# Cacnb2 – Voltage-dependent L-type calcium channel subunit beta-2 in Mus musculus

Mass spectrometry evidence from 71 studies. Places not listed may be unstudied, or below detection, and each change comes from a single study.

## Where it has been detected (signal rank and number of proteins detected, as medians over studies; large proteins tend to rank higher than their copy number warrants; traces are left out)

• MIN6 cells: no. 1200 of 8300 (1 study)
• lung adenocarcinoma cells: no. 1700 of 5500 (1 study)
• cardiomyocytes: no. 1900 of 5800 (2 studies, 1400 to 2500)
• striatum: no. 2200 of 7200 (4 studies, 1100 to 3100)
• heart left ventricle: no. 2000 of 5000 (3 studies, 1500 to 2400)
• dentate gyrus: no. 2000 of 4700 (1 study)
• left ventricle: no. 2100 of 4800 (5 studies, 1400 to 3100)
• heart: no. 2200 of 4600 (19 studies, middle half 1500 to 2600)
• right ventricle: no. 2400 of 4900 (3 studies, 2000 to 3000)
• hippocampus: no. 2600 of 5500 (15 studies, middle half 2300 to 3300)
• cultured hippocampal neurons: no. 2500 of 4400 (1 study)
• left atrium: no. 3100 of 5300 (2 studies, 3000 to 3100)
• right atrium: no. 3400 of 5500 (2 studies, 3200 to 3500)
• neural retina: no. 3500 of 5300 (1 study)
• thalamus: no. 4700 of 8800 (1 study)
• cortical neurons: no. 4800 of 8600 (1 study)
• brain: no. 4800 of 7600 (5 studies, 3800 to 5200)
• cerebral cortex: no. 4900 of 7900 (2 studies, 4700 to 5100)
• hippocampal neurons: no. 5200 of 8000 (1 study)
• thoracic aorta: no. 5300 of 7900 (1 study)

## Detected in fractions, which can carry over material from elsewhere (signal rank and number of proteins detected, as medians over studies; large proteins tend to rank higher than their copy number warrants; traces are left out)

• hippocampus, synaptosomes: no. 860 of 8100 (1 study)
• striatum, synaptosomes: no. 1200 of 7800 (1 study)
• cerebral cortex, synaptosomes: no. 1300 of 8100 (1 study)
• gastrocnemius muscle, soluble fraction: no. 1000 of 4300 (1 study)
• heart, membranes: no. 1300 of 4900 (1 study)
• cerebral cortex, cytosol: no. 2000 of 8200 (1 study)

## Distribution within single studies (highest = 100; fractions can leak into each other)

• right ventricle 100, left ventricle 81, left atrium 38, right atrium 32
• skeletal muscle 100, heart 59, brain 39, small intestine 17, down to lung 11
• hippocampus 100, septum 88, striatum 63, frontal cortex 58, down to cerebellum 32

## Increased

• 4 weeks vs 1 week of age — brain of C57BL/6J mice — 1.7x (n=9)
• skin incision vs sham — skin of mice — 2.5x (n=3)

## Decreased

• beta-cell Vps41 knockout vs floxed control — pancreatic islets of female mice — 2.3x (n=3)

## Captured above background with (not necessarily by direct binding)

• poly-dG pull-down vs poly-dA pull-down — biotin-poly-dG (15-mer) pull-downs from brain lysate of 16-week-old C57BL/6J mice vs biotin-poly-dA (15-mer) pull-downs from brain lysate of 16-week-old C57BL/6J mice — 10x (n=2)
• anti-α1 IP vs anti-Gria2/3 control IP — immunoprecipitates from mouse hippocampus extract — 2.5x (n=4)

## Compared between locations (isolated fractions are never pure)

• cerebellum vs frontal cortex — Mus musculus — 1.7x lower (n=8)
• left atrium vs left ventricle — heart tissue of mice — 2.1x lower (n=3)
• right atrium vs right ventricle — heart tissue of mice — 3x lower (n=3)

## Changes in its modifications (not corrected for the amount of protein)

• S200 phosphorylation (Q8CC27): enalapril and metoprolol vs saline, in sham-operated mice — left ventricle tissue of adult mice — 2.9x lower (n=6)
• S510 phosphorylation (Q8CC27): ErbB2 knock-in with ERRα knockout vs wild type — hearts of 15-week-old male FVB mice — 2x higher (n=5)
• S69 phosphorylation (Q8CC27): HBSS starvation (1 h) vs fed DMEM, in ULK1-re-expressing cells — ULK1/ULK2 double knockout mouse embryonic fibroblasts — 1.5x lower (n=5)
• S69 phosphorylation (Q8CC27): human ULK1 re-expression vs vector control, both starved in HBSS — ULK1/ULK2 double knockout mouse embryonic fibroblasts — 2x lower (n=5)
• T250 phosphorylation (Q8CC27): JAK2 V617F vs wild-type JAK2, both untreated — mouse Ba/F3 pro-B cells expressing JAK2 — quantified only in WT untreated (n=4)
• Y562 phosphotyrosine (Q8CC27): Fgfr2 lacking exon 18 vs full-length Fgfr2 — mouse NMuMG mammary epithelial cells stably expressing the indicated construct — 4x higher (n=3)